# Escherichia coli L-lactate permease (lldP)

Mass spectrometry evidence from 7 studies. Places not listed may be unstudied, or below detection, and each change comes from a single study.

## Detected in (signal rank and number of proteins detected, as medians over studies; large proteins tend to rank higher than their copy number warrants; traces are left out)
• cultured cells: no. 1300 of 2300 (7 studies, 360 to 1500)

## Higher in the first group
• CP4-57 prophage deletion vs wild type, mid-log in LB — Escherichia coli BW25113 cultures — 1.6x (n=3)
• ssrA deletion vs wild type, mid-log in LB — Escherichia coli BW25113 cultures — 2x (n=3)
• ssrA deletion vs wild type, both with pMW118 vector — Escherichia coli BW25113 cultures carrying the pMW118 vector — 1.9x (n=3)

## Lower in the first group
• nitroxoline-resistant mutant M7 vs wild type — Escherichia coli ATCC 25922 grown to early stationary phase in Mueller-Hinton broth — 6.2x (n=4)